== Macaca fascicularis AP2A1 – AP-2 complex subunit alpha ==

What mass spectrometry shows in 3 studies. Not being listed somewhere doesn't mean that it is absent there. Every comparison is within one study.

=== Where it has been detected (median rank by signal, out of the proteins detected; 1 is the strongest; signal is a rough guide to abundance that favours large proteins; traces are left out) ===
- liver  no. 1000 of 4300 (1 study)
- spinal cord  no. 2100 of 5200 (1 study)
- cerebral cortex  no. 2500 of 5300 (1 study)

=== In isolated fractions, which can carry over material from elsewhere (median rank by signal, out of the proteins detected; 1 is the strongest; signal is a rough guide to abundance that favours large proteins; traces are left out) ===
- cerebral cortex, synaptosomes  no. 260 of 7900 (1 study)